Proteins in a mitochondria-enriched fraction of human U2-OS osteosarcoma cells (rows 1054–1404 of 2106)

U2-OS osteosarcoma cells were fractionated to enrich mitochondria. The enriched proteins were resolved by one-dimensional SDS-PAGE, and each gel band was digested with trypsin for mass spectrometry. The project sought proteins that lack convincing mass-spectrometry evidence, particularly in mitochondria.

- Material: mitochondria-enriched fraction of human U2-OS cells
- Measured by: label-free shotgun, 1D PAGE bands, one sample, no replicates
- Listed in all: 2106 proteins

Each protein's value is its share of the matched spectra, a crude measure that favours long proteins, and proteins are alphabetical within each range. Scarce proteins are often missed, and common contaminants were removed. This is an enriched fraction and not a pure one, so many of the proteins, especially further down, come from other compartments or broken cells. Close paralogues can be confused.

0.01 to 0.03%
gene	accession	name	annotated_in
AAAS	Q9NRG9	Aladin	nucleus and nuclear pore complex
ABCC1	P33527	Multidrug resistance-associated protein 1	cell membrane and basolateral cell membrane
ACADVL	P49748	Very long-chain specific acyl-CoA dehydrogenase, mitochondrial	mitochondrion
ACSS3	Q9H6R3	Acyl-CoA synthetase short-chain family member 3, mitochondrial	mitochondrion
ADAM10	O14672	Disintegrin and metalloproteinase domain-containing protein 10	cell membrane and Golgi
ADD1	P35611	Alpha-adducin	cytoplasm and cytoskeleton
ADPGK	Q9BRR6	ADP-dependent glucokinase	secreted
AIMP1	Q12904	Aminoacyl tRNA synthase complex-interacting multifunctional protein 1	nucleus and cytoplasm
AIMP2	Q13155	Aminoacyl tRNA synthase complex-interacting multifunctional protein 2	cytoplasm and cytosol
ALG2	Q9H553	Alpha-1,3/1,6-mannosyltransferase ALG2	endoplasmic reticulum
ALKBH1	Q13686	Nucleic acid dioxygenase ALKBH1	nucleus and mitochondrion
ANLN	Q9NQW6	Anillin	nucleus and cytoplasm
ANXA7	P20073	Annexin A7	
AP1B1	Q10567	AP-1 complex subunit beta-1	Golgi and cytoplasmic vesicle
API5	Q9BZZ5	Apoptosis inhibitor 5	nucleus and cytoplasm
APP	P05067	Amyloid-beta precursor protein	cell membrane and membrane
ARFRP1	Q13795	ADP-ribosylation factor-related protein 1	Golgi
ARL6IP5	O75915	PRA1 family protein 3	endoplasmic reticulum and cell membrane
ARMC1	Q9NVT9	Armadillo repeat-containing protein 1	cytoplasm and mitochondrion
ARMCX1	Q9P291	Armadillo repeat-containing X-linked protein 1	mitochondrion
ARMCX2	Q7L311	Armadillo repeat-containing X-linked protein 2	mitochondrion
ARMCX3	Q9UH62	Armadillo repeat-containing X-linked protein 3	mitochondrion and cytoplasm
ATL2	Q8NHH9	Atlastin-2	endoplasmic reticulum
ATP1B3	P54709	Sodium/potassium-transporting ATPase subunit beta-3	apical cell membrane and basolateral cell membrane
ATP5ME	P56385	ATP synthase F(0) complex subunit e, mitochondrial	mitochondrion
ATP5MF	P56134	ATP synthase F(0) complex subunit f, mitochondrial	mitochondrion
ATP5MK	Q96IX5	ATP synthase F(0) complex subunit k, mitochondrial	mitochondrion
ATPAF2	Q8N5M1	ATP synthase mitochondrial F1 complex assembly factor 2	mitochondrion
B3GAT3	O94766	Galactosylgalactosylxylosylprotein 3-beta-glucuronosyltransferase 3	Golgi
BAIAP2	Q9UQB8	BAR/IMD domain-containing adapter protein 2	cytoplasm and membrane
BAK1	Q16611	Bcl-2 homologous antagonist/killer	mitochondrion
BCKDK	O14874	Branched-chain alpha-ketoacid dehydrogenase kinase	mitochondrion
BDH1	Q02338	D-beta-hydroxybutyrate dehydrogenase, mitochondrial	mitochondrion
BIN1	O00499	Myc box-dependent-interacting protein 1	nucleus and cytoplasm
BRAT1	Q6PJG6	Integrator complex assembly factor BRAT1	nucleus and cytoplasm
BTAF1	O14981	TATA-binding protein-associated factor 172	nucleus
BTF3	P20290	Transcription factor BTF3	cytoplasm and nucleus
BUD31	P41223	Protein BUD31 homolog	nucleus
BZW2	Q9Y6E2	eIF5-mimic protein 1	cytoplasm
CACYBP	Q9HB71	Calcyclin-binding protein	nucleus and cytoplasm
CADM4	Q8NFZ8	Cell adhesion molecule 4	membrane
CARD19	Q96LW7	Caspase recruitment domain-containing protein 19	nucleus and endoplasmic reticulum
CAVIN2	O95810	Caveolae-associated protein 2	cytoplasm and cytosol
CBR1	P16152	Carbonyl reductase [NADPH] 1	cytoplasm
CCDC134	Q9H6E4	Coiled-coil domain-containing protein 134	endoplasmic reticulum and secreted
CD109	Q6YHK3	CD109 antigen	cell membrane
CD44	P16070	CD44 antigen	cell membrane and cell projection
CDK5RAP3	Q96JB5	CDK5 regulatory subunit-associated protein 3	endoplasmic reticulum and cytoplasm
CEMIP2	Q9UHN6	Cell surface hyaluronidase CEMIP2	cell membrane
CEP192	Q8TEP8	Centrosomal protein of 192 kDa	cytoplasm and cytoskeleton
CGGBP1	Q9UFW8	CGG triplet repeat-binding protein 1	nucleus
CHCHD4	Q8N4Q1	Mitochondrial intermembrane space import and assembly protein 40	mitochondrion
CHLSN	Q9BRJ6	Protein cholesin	secreted
CHP1	Q99653	Calcineurin B homologous protein 1	nucleus and cytoplasm
CISD2	Q8N5K1	CDGSH iron-sulfur domain-containing protein 2	endoplasmic reticulum and mitochondrion
CLASP1	Q7Z460	CLIP-associating protein 1	cytoplasm and cytoskeleton
CLIC4	Q9Y696	Chloride intracellular channel protein 4	cytoplasm and cytoskeleton
CNN3	Q15417	Calponin-3	
CNPY3	Q9BT09	Protein canopy homolog 3	endoplasmic reticulum
CNPY4	Q8N129	Protein canopy homolog 4	secreted
COA7	Q96BR5	Cytochrome c oxidase assembly factor 7	mitochondrion
COL18A1	P39060	Collagen alpha-1(XVIII) chain	secreted and extracellular space
COL4A1	P02462	Collagen alpha-1(IV) chain	secreted and extracellular space
COL5A2	P05997	Collagen alpha-2(V) chain	secreted and extracellular space
COL6A2	P12110	Collagen alpha-2(VI) chain	secreted and extracellular space
COPB2	P35606	Coatomer subunit beta'	cytoplasm and cytosol
COX15	Q7KZN9	Heme A synthase COX15	mitochondrion
COX20	Q5RI15	Cytochrome c oxidase assembly protein COX20, mitochondrial	mitochondrion
COX6B1	P14854	Cytochrome c oxidase subunit 6B1	mitochondrion
CSDE1	O75534	Cold shock domain-containing protein E1	cytoplasm and stress granule
CTSZ	Q9UBR2	Cathepsin Z	lysosome
CYB5A	P00167	Cytochrome b5	endoplasmic reticulum and microsome membrane
CYRIB	Q9NUQ9	CYFIP-related Rac1 interactor B	membrane and mitochondrion
DBT	P11182	Lipoamide acyltransferase component of branched-chain alpha-keto acid dehydrogenase complex, mitochondrial	mitochondrion
DCTN1	Q14203	Dynactin subunit 1	cytoplasm and cytoskeleton
DDAH2	O95865	Putative hydrolase DDAH2	cytoplasm and mitochondrion
DDRGK1	Q96HY6	DDRGK domain-containing protein 1	endoplasmic reticulum
DDX47	Q9H0S4	Probable ATP-dependent RNA helicase DDX47	nucleus and nucleolus
DENR	O43583	Density-regulated protein	cytoplasm
DGLUCY	Q7Z3D6	D-glutamate cyclase, mitochondrial	mitochondrion
DGUOK	Q16854	Deoxyguanosine kinase, mitochondrial	mitochondrion
DHCR24	Q15392	Delta(24)-sterol reductase	endoplasmic reticulum and Golgi
DHRS4	Q9BTZ2	Dehydrogenase/reductase SDR family member 4	peroxisome and nucleus
DHX15	O43143	ATP-dependent RNA helicase DHX15	nucleus and nucleolus
DLG1	Q12959	Disks large homolog 1	cell membrane and basolateral cell membrane
DMAC2L	Q99766	ATP synthase subunit s, mitochondrial	mitochondrion
DNAJC5	Q9H3Z4	DnaJ homolog subfamily C member 5	cytoplasm and cytosol
DTYMK	P23919	Thymidylate kinase	
ECHDC3	Q96DC8	Enoyl-CoA hydratase domain-containing protein 3, mitochondrial	mitochondrion
EHBP1L1	Q8N3D4	EH domain-binding protein 1-like protein 1	endosome
EIF2AK2	P19525	Interferon-induced, double-stranded RNA-activated protein kinase	cytoplasm and nucleus
EIF3A	Q14152	Eukaryotic translation initiation factor 3 subunit A	cytoplasm
EIF4A3	P38919	Eukaryotic initiation factor 4A-III	nucleus and cytoplasm
EIF5A	P63241	Eukaryotic translation initiation factor 5A-1	cytoplasm and nucleus
EMC10	Q5UCC4	ER membrane protein complex subunit 10	endoplasmic reticulum and secreted
EMC2	Q15006	ER membrane protein complex subunit 2	endoplasmic reticulum
EMD	P50402	Emerin	nucleus
EPDR1	Q9UM22	Mammalian ependymin-related protein 1	lysosome and secreted
ERLEC1	Q96DZ1	Endoplasmic reticulum lectin 1	endoplasmic reticulum
ESYT2	A0FGR8	Extended synaptotagmin-2	cell membrane and endoplasmic reticulum
EXOC2	Q96KP1	Exocyst complex component 2	midbody and midbody ring
EXOC4	Q96A65	Exocyst complex component 4	midbody and midbody ring
EXOC7	Q9UPT5	Exocyst complex component 7	cytoplasm and cytosol
EXOG	Q9Y2C4	Nuclease EXOG, mitochondrial	mitochondrion
EXTL3	O43909	Exostosin-like 3	endoplasmic reticulum and Golgi
FABP5	Q01469	Fatty acid-binding protein 5	cytoplasm and nucleus
FAM162A	Q96A26	Protein FAM162A	mitochondrion
FAM210A	Q96ND0	Protein FAM210A	membrane and mitochondrion
FAR1	Q8WVX9	Fatty acyl-CoA reductase 1	peroxisome
FARSB	Q9NSD9	Phenylalanine--tRNA ligase beta subunit	cytoplasm
FBL	P22087	rRNA 2'-O-methyltransferase fibrillarin	nucleus and nucleolus
FDFT1	P37268	Squalene synthase	endoplasmic reticulum
FMC1/LUC7L2	Q96HJ9	Protein FMC1 homolog	mitochondrion
FUBP1	Q96AE4	Far upstream element-binding protein 1	nucleus
FUNDC2	Q9BWH2	FUN14 domain-containing protein 2	mitochondrion and nucleus
FXN	Q16595	Frataxin, mitochondrial	mitochondrion and cytoplasm
GALNS	P34059	N-acetylgalactosamine-6-sulfatase	lysosome
GCSH	P23434	Glycine cleavage system H protein, mitochondrial	mitochondrion
GDI2	P50395	Rab GDP dissociation inhibitor beta	cytoplasm and membrane
GK	P32189	Glycerol kinase	mitochondrion and nucleus
GLA	P06280	Alpha-galactosidase A	lysosome
GLCE	O94923	D-glucuronyl C5-epimerase	Golgi
GLRX5	Q86SX6	Glutaredoxin-related protein 5, mitochondrial	mitochondrion
GNA11	P29992	Guanine nucleotide-binding protein subunit alpha-11	cell membrane and cytoplasm
GNAI3	P08754	Guanine nucleotide-binding protein G(i) subunit alpha-3	cytoplasm and cell membrane
GOSR1	O95249	Golgi SNAP receptor complex member 1	Golgi
GPAM	Q9HCL2	Glycerol-3-phosphate acyltransferase 1, mitochondrial	mitochondrion
GPX4	P36969	Phospholipid hydroperoxide glutathione peroxidase GPX4	mitochondrion and cytoplasm
GPX8	Q8TED1	Probable glutathione peroxidase 8	membrane
GSK3B	P49841	Glycogen synthase kinase-3 beta	cytoplasm and nucleus
GTPBP3	Q969Y2	5-taurinomethyluridine-[tRNA] synthase subunit GTPB3, mitochondrial	mitochondrion and cytoplasm
GTPBP8	Q8N3Z3	GTP-binding protein 8	
HAX1	O00165	HCLS1-associated protein X-1	mitochondrion and endoplasmic reticulum
HBS1L	Q9Y450	HBS1-like protein	cytoplasm
HEXB	P07686	Beta-hexosaminidase subunit beta	lysosome and cytoplasmic vesicle
HMGCL	P35914	Hydroxymethylglutaryl-CoA lyase, mitochondrial	mitochondrion and peroxisome
HMGCS2	P54868	Hydroxymethylglutaryl-CoA synthase, mitochondrial	mitochondrion
HNRNPA3	P51991	Heterogeneous nuclear ribonucleoprotein A3	nucleus
HNRNPR	O43390	Heterogeneous nuclear ribonucleoprotein R	nucleus and microsome
HNRNPUL1	Q9BUJ2	Heterogeneous nuclear ribonucleoprotein U-like protein 1	nucleus
HSD17B11	Q8NBQ5	Estradiol 17-beta-dehydrogenase 11	endoplasmic reticulum and lipid droplet
HSD17B8	Q92506	(3R)-3-hydroxyacyl-CoA dehydrogenase	mitochondrion
HSPA13	P48723	Heat shock 70 kDa protein 13	microsome and endoplasmic reticulum
HSPA4	P34932	Heat shock 70 kDa protein 4	cytoplasm
IFI16	Q16666	Gamma-interferon-inducible protein 16	nucleus and cytoplasm
ILF3	Q12906	Interleukin enhancer-binding factor 3	nucleus and nucleolus
ITPR3	Q14573	Inositol 1,4,5-trisphosphate-gated calcium channel ITPR3	endoplasmic reticulum and cytoplasmic vesicle
JPT2	Q9H910	Jupiter microtubule associated homolog 2	cytoplasm and nucleus
KGD4	P82909	Alpha-ketoglutarate dehydrogenase component 4	mitochondrion
KIAA2013	Q8IYS2	Uncharacterized protein KIAA2013	membrane
KIF23	Q02241	Kinesin-like protein KIF23	nucleus and cytoplasm
KIF2A	O00139	Kinesin-like protein KIF2A	cytoplasm and cytoskeleton
KIFC1	Q9BW19	Kinesin-like protein KIFC1	nucleus and cytoplasm
KLC2	Q9H0B6	Kinesin light chain 2	cytoplasm and cytoskeleton
KYAT3	Q6YP21	Kynurenine--oxoglutarate transaminase 3	
LACTB2	Q53H82	Endoribonuclease LACTB2	mitochondrion
LAMB3	Q13751	Laminin subunit beta-3	secreted and extracellular space
LARS1	Q9P2J5	Leucine--tRNA ligase, cytoplasmic	cytoplasm
LGALS1	P09382	Galectin-1	secreted and extracellular space
LGMN	Q99538	Legumain	lysosome
LMAN2L	Q9H0V9	VIP36-like protein	endoplasmic reticulum and Golgi
LMF2	Q9BU23	Lipase maturation factor 2	endoplasmic reticulum
LMTK2	Q8IWU2	Serine/threonine-protein kinase LMTK2	membrane
LONP2	Q86WA8	Lon protease homolog 2, peroxisomal	peroxisome
LPCAT1	Q8NF37	Lysophosphatidylcholine acyltransferase 1	endoplasmic reticulum and Golgi
MACROD1	Q9BQ69	ADP-ribose glycohydrolase MACROD1	nucleus
MACROH2A1	O75367	Core histone macro-H2A.1	nucleus and chromosome
MAGEA4	P43358	Melanoma-associated antigen 4	
MAIP1	Q8WWC4	m-AAA protease-interacting protein 1, mitochondrial	mitochondrion
MAN1B1	Q9UKM7	Endoplasmic reticulum mannosyl-oligosaccharide 1,2-alpha-mannosidase	endoplasmic reticulum
MARS1	P56192	Methionine--tRNA ligase, cytoplasmic	cytoplasm and cytosol
MATR3	P43243	Matrin-3	nucleus
MBOAT7	Q96N66	Membrane-bound acylglycerophosphatidylinositol O-acyltransferase MBOAT7	endoplasmic reticulum
MCAM	P43121	Cell surface glycoprotein MUC18	membrane
MCTS1	Q9ULC4	Malignant T-cell-amplified sequence 1	cytoplasm
METAP2	P50579	Methionine aminopeptidase 2	cytoplasm
METTL15	A6NJ78	12S rRNA N(4)-cytidine methyltransferase METTL15	mitochondrion
METTL17	Q9H7H0	Ribosome assembly protein METTL17, mitochondrial	mitochondrion
MFGE8	Q08431	Lactadherin	membrane and secreted
MICU1	Q9BPX6	Calcium uptake protein 1, mitochondrial	mitochondrion
MOCS1	Q9NZB8	Molybdenum cofactor biosynthesis protein 1	
MPG	P29372	DNA-3-methyladenine glycosylase	cytoplasm and mitochondrion
MRM1	Q6IN84	rRNA methyltransferase 1, mitochondrial	mitochondrion
MRM3	Q9HC36	rRNA methyltransferase 3, mitochondrial	mitochondrion
MRPS17	Q9Y2R5	Small ribosomal subunit protein uS17m	mitochondrion
MRPS2	Q9Y399	Small ribosomal subunit protein uS2m	mitochondrion
MRPS28	Q9Y2Q9	Small ribosomal subunit protein bS1m	mitochondrion
MRRF	Q96E11	Ribosome-recycling factor, mitochondrial	mitochondrion
MT-ND5	P03915	NADH-ubiquinone oxidoreductase chain 5	mitochondrion
MTARC1	Q5VT66	Mitochondrial amidoxime-reducing component 1	mitochondrion and membrane
MTERF3	Q96E29	Transcription termination factor 3, mitochondrial	mitochondrion
MTFP1	Q9UDX5	Mitochondrial fission process protein 1	mitochondrion
MTFR1L	Q9H019	Mitochondrial fission regulator 1-like	mitochondrion
MYADM	Q96S97	Myeloid-associated differentiation marker	membrane
MYH7	P12883	Myosin-7	cytoplasm and myofibril
NCKAP1	Q9Y2A7	Nck-associated protein 1	cell membrane and cell projection
NCSTN	Q92542	Nicastrin	membrane and cytoplasmic vesicle membrane
NDUFA11	Q86Y39	NADH dehydrogenase [ubiquinone] 1 alpha subcomplex subunit 11	mitochondrion
NDUFA2	O43678	NADH dehydrogenase [ubiquinone] 1 alpha subcomplex subunit 2	mitochondrion
NDUFA6	P56556	NADH dehydrogenase [ubiquinone] 1 alpha subcomplex subunit 6	mitochondrion
NDUFAB1	O14561	Acyl carrier protein, mitochondrial	mitochondrion
NDUFB4	O95168	NADH dehydrogenase [ubiquinone] 1 beta subcomplex subunit 4	mitochondrion
NDUFB5	O43674	NADH dehydrogenase [ubiquinone] 1 beta subcomplex subunit 5, mitochondrial	mitochondrion
NDUFS1	P28331	NADH-ubiquinone oxidoreductase 75 kDa subunit, mitochondrial	mitochondrion
NDUFS4	O43181	NADH dehydrogenase [ubiquinone] iron-sulfur protein 4, mitochondrial	mitochondrion
NGRN	Q9NPE2	Neugrin	nucleus and secreted
NIPSNAP2	O75323	Protein NipSnap homolog 2	mitochondrion
NME3	Q13232	Nucleoside diphosphate kinase 3	mitochondrion and cytoplasm
NOSIP	Q9Y314	Nitric oxide synthase-interacting protein	cytoplasm and nucleus
NPLOC4	Q8TAT6	Nuclear protein localization protein 4 homolog	cytoplasm and cytosol
NSUN2	Q08J23	RNA cytosine C(5)-methyltransferase NSUN2	nucleus and nucleolus
NSUN4	Q96CB9	5-cytosine rRNA methyltransferase NSUN4	mitochondrion
NUCB2	P80303	Nucleobindin-2	Golgi and membrane
NUP210	Q8TEM1	Nuclear pore membrane glycoprotein 210	nucleus and nuclear pore complex
OLA1	Q9NTK5	Obg-like ATPase 1	cytoplasm and nucleus
OXSR1	O95747	Serine/threonine-protein kinase OSR1	cytoplasm
P3H2	Q8IVL5	Prolyl 3-hydroxylase 2	endoplasmic reticulum and sarcoplasmic reticulum
P3H4	Q92791	Endoplasmic reticulum protein SC65	endoplasmic reticulum
PALLD	Q8WX93	Palladin	cytoplasm and cytoskeleton
PARS2	Q7L3T8	Probable proline--tRNA ligase, mitochondrial	mitochondrion
PCMT1	P22061	Protein-L-isoaspartate(D-aspartate) O-methyltransferase	cytoplasm and cytosol
PDK2	Q15119	[Pyruvate dehydrogenase (acetyl-transferring)] kinase isozyme 2, mitochondrial	mitochondrion
PDLIM7	Q9NR12	PDZ and LIM domain protein 7	cytoplasm and cytoskeleton
PEX14	O75381	Peroxisomal membrane protein PEX14	peroxisome
PGAM1	P18669	Phosphoglycerate mutase 1	
PGS1	Q32NB8	CDP-diacylglycerol--glycerol-3-phosphate 3-phosphatidyltransferase, mitochondrial	mitochondrion
PIEZO1	Q92508	Piezo-type mechanosensitive ion channel component 1	endoplasmic reticulum and cell membrane
PITPNB	P48739	Phosphatidylinositol transfer protein beta isoform	Golgi and endoplasmic reticulum
PLS3	P13797	Plastin-3	cytoplasm
PNKP	Q96T60	Bifunctional polynucleotide phosphatase/kinase	nucleus and chromosome
PNPLA8	Q9NP80	Calcium-independent phospholipase A2-gamma	endoplasmic reticulum and mitochondrion
POFUT1	Q9H488	GDP-fucose protein O-fucosyltransferase 1	endoplasmic reticulum
POGLUT3	Q7Z4H8	Protein O-glucosyltransferase 3	endoplasmic reticulum
POLG2	Q9UHN1	DNA polymerase subunit gamma-2	mitochondrion
PRCP	P42785	Lysosomal Pro-X carboxypeptidase	lysosome
PRKAR2A	P13861	cAMP-dependent protein kinase type II-alpha regulatory subunit	cytoplasm and cell membrane
PRKRA	O75569	Interferon-inducible double-stranded RNA-dependent protein kinase activator A	cytoplasm and perinuclear region
PRPF8	Q6P2Q9	Pre-mRNA-processing-splicing factor 8	nucleus
PSME1	Q06323	Proteasome activator complex subunit 1	
PSME2	Q9UL46	Proteasome activator complex subunit 2	
PTGIS	Q16647	Prostacyclin synthase	endoplasmic reticulum
PTRHD1	Q6GMV3	Putative peptidyl-tRNA hydrolase PTRHD1	
PUF60	Q9UHX1	Poly(U)-binding-splicing factor PUF60	nucleus
PUS1	Q9Y606	Pseudouridylate synthase 1 homolog	mitochondrion and nucleus
QTRT2	Q9H974	Queuine tRNA-ribosyltransferase accessory subunit 2	cytoplasm and mitochondrion
RAB21	Q9UL25	Ras-related protein Rab-21	endoplasmic reticulum and Golgi
RAB24	Q969Q5	Ras-related protein Rab-24	cytoplasm and cytosol
RAB5A	P20339	Ras-related protein Rab-5A	cell membrane and early endosome membrane
RACK1	P63244	Small ribosomal subunit protein RACK1	cell membrane and cytoplasm
RANBP6	O60518	Ran-binding protein 6	cytoplasm and nucleus
RAP2B	P61225	Ras-related protein Rap-2b	recycling endosome membrane
RBFA	Q8N0V3	Putative ribosome-binding factor A, mitochondrial	mitochondrion
RBM39	Q14498	RNA-binding protein 39	nucleus
RBMX/RBMXL1	P38159	RNA-binding motif protein, X chromosome	nucleus
RCN3	Q96D15	Reticulocalbin-3	endoplasmic reticulum
RDH13	Q8NBN7	Retinol dehydrogenase 13	mitochondrion
RHOBTB3	O94955	Rho-related BTB domain-containing protein 3	Golgi
RHOG	P84095	Rho-related GTP-binding protein RhoG	cell membrane
RPIA	P49247	Ribose-5-phosphate isomerase	
RPL11	P62913	Large ribosomal subunit protein uL5	nucleus and nucleolus
RPL19	P84098	Large ribosomal subunit protein eL19	cytoplasm
RPL24	P83731	Large ribosomal subunit protein eL24	cytoplasm
RPL27	P61353	Large ribosomal subunit protein eL27	cytoplasm and cytosol
RPL36	Q9Y3U8	Large ribosomal subunit protein eL36	cytoplasm and cytosol
RPS11	P62280	Small ribosomal subunit protein uS17	cytoplasm and nucleus
RPS13	P62277	Small ribosomal subunit protein uS15	cytoplasm and nucleus
RPS19	P39019	Small ribosomal subunit protein eS19	cytoplasm and nucleus
RPS5	P46782	Small ribosomal subunit protein uS7	cytoplasm and nucleus
RPS7	P62081	Small ribosomal subunit protein eS7	cytoplasm and cytoskeleton
RPS9	P46781	Small ribosomal subunit protein uS4	cytoplasm and nucleus
RRAS	P10301	Ras-related protein R-Ras	cell membrane
RUVBL1	Q9Y265	RuvB-like 1	nucleus and nucleoplasm
SACM1L	Q9NTJ5	Phosphatidylinositol-3-phosphatase SAC1	endoplasmic reticulum and Golgi
SAMD9	Q5K651	Sterile alpha motif domain-containing protein 9	cytoplasm
SARDH	Q9UL12	Sarcosine dehydrogenase, mitochondrial	mitochondrion
SEL1L	Q9UBV2	Protein sel-1 homolog 1	endoplasmic reticulum
SEMG2	Q02383	Semenogelin-2	secreted
SEPTIN5	Q99719	Septin-5	cytoplasm and cytoskeleton
SEPTIN6	Q14141	Septin-6	cytoplasm and cytoskeleton
SEPTIN8	Q92599	Septin-8	cytoplasm and cytoskeleton
SF3B3	Q15393	Splicing factor 3B subunit 3	nucleus
SFXN2	Q96NB2	Sideroflexin-2	mitochondrion
SGSH	P51688	N-sulphoglucosamine sulphohydrolase	lysosome
SKIC3	Q6PGP7	Superkiller complex protein 3	cytoplasm and nucleus
SLC12A4	Q9UP95	Solute carrier family 12 member 4	cell membrane
SLC16A1	P53985	Monocarboxylate transporter 1	cell membrane and basolateral cell membrane
SLC1A4	P43007	Neutral amino acid transporter A	membrane and melanosome
SLC25A16	P16260	Solute carrier family 25 member 16	mitochondrion
SLC25A32	Q9H2D1	Solute carrier family 25 member 32	mitochondrion
SLC2A1	P11166	Solute carrier family 2, facilitated glucose transporter member 1	cell membrane and melanosome
SLC30A9	Q6PML9	Proton-coupled zinc antiporter SLC30A9, mitochondrial	mitochondrion and nucleus
SLC35A4	L0R6Q1	SLC35A4 upstream open reading frame protein	mitochondrion
SLC39A14	Q15043	Metal cation symporter ZIP14	cell membrane and apical cell membrane
SLC7A5	Q01650	Large neutral amino acids transporter small subunit 1	apical cell membrane and cell membrane
SMARCA4	P51532	SWI/SNF-related matrix-associated actin-dependent regulator of chromatin subfamily A member 4	nucleus
SMC1A	Q14683	Structural maintenance of chromosomes protein 1A	nucleus and chromosome
SPARC	P09486	SPARC	secreted and extracellular space
SPCS3	P61009	Signal peptidase complex subunit 3	endoplasmic reticulum
SPTLC1	O15269	Serine palmitoyltransferase 1	endoplasmic reticulum
SPTLC2	O15270	Serine palmitoyltransferase 2	endoplasmic reticulum
SQLE	Q14534	Squalene monooxygenase	microsome membrane and endoplasmic reticulum
SRP14	P37108	Signal recognition particle 14 kDa protein	cytoplasm
SRP68	Q9UHB9	Signal recognition particle subunit SRP68	cytoplasm and nucleus
SRP72	O76094	Signal recognition particle subunit SRP72	cytoplasm and endoplasmic reticulum
STEAP3	Q658P3	Metalloreductase STEAP3	endosome membrane
STIM1	Q13586	Stromal interaction molecule 1	cell membrane and endoplasmic reticulum
STOM	P27105	Stomatin	cell membrane and cytoplasm
STX7	O15400	Syntaxin-7	early endosome membrane
SUB1	P53999	Activated RNA polymerase II transcriptional coactivator p15	nucleus
SURF4	O15260	Surfeit locus protein 4	endoplasmic reticulum and Golgi
SYNE2	Q8WXH0	Nesprin-2	nucleus and sarcoplasmic reticulum membrane
TAGLN2	P37802	Transgelin-2	
TAOK2	Q9UL54	Serine/threonine-protein kinase TAO2	cytoplasmic vesicle membrane and cytoplasm
TAP2	Q03519	Antigen peptide transporter 2	endoplasmic reticulum
TARS1	P26639	Threonine--tRNA ligase 1, cytoplasmic	cytoplasm
TATDN1	Q6P1N9	Deoxyribonuclease TATDN1	nucleus
TEFM	Q96QE5	Transcription elongation factor, mitochondrial	mitochondrion
TENM3	Q9P273	Teneurin-3	cell membrane and cell projection
TGFB1	P01137	Transforming growth factor beta-1 proprotein	secreted and extracellular space
THG1L	Q9NWX6	Probable tRNA(His) guanylyltransferase	cytoplasm and mitochondrion
TIMM17A	Q99595	Mitochondrial import inner membrane translocase subunit Tim17-A	mitochondrion
TKT	P29401	Transketolase	
TM9SF1	O15321	Transmembrane 9 superfamily member 1	lysosome and cytoplasmic vesicle
TMA16	Q96EY4	Translation machinery-associated protein 16	nucleus
TMCO1	Q9UM00	Calcium load-activated calcium channel	endoplasmic reticulum and Golgi
TMEM11	P17152	Transmembrane protein 11, mitochondrial	mitochondrion
TMEM192	Q8IY95	Transmembrane protein 192	lysosome and late endosome
TMEM65	Q6PI78	Transmembrane protein 65	cell membrane and mitochondrion
TMF1	P82094	TATA element modulatory factor	cytoplasm and nucleus
TMLHE	Q9NVH6	Trimethyllysine dioxygenase, mitochondrial	mitochondrion
TNC	P24821	Tenascin	secreted and extracellular space
TPD52L2	O43399	Tumor protein D54	
TRIM25	Q14258	E3 ubiquitin/ISG15 ligase TRIM25	cytoplasm and stress granule
TRIO	O75962	Triple functional domain protein	cytoplasm and cell projection
TRMT5	Q32P41	tRNA (guanine(37)-N(1))-methyltransferase	mitochondrion and nucleus
TRMT61B	Q9BVS5	tRNA (adenine(58)-N(1))-methyltransferase, mitochondrial	mitochondrion
TRNT1	Q96Q11	CCA tRNA nucleotidyltransferase 1, mitochondrial	mitochondrion and cytoplasm
TRUB2	O95900	Pseudouridylate synthase TRUB2, mitochondrial	mitochondrion
TUBGCP2	Q9BSJ2	Gamma-tubulin complex component 2	cytoplasm and cytoskeleton
TXLNA	P40222	Alpha-taxilin	
UFD1	Q92890	Ubiquitin recognition factor in ER-associated degradation protein 1	nucleus and cytoplasm
UPF2	Q9HAU5	Regulator of nonsense transcripts 2	cytoplasm and perinuclear region
UQCC2	Q9BRT2	Ubiquinol-cytochrome c reductase complex assembly factor 2	mitochondrion
UQCRQ	O14949	Cytochrome b-c1 complex subunit 8	mitochondrion
USP39	Q53GS9	Ubiquitin carboxyl-terminal hydrolase 39	nucleus
UXS1	Q8NBZ7	UDP-glucuronic acid decarboxylase 1	Golgi
VAT1	Q99536	Synaptic vesicle membrane protein VAT-1 homolog	cytoplasm and mitochondrion
YARS1	P54577	Tyrosine--tRNA ligase, cytoplasmic	cytoplasm and nucleus
YWHAB	P31946	14-3-3 protein beta/alpha	cytoplasm and melanosome
YWHAH	Q04917	14-3-3 protein eta	
ZMPSTE24	O75844	CAAX prenyl protease 1 homolog	endoplasmic reticulum and nucleus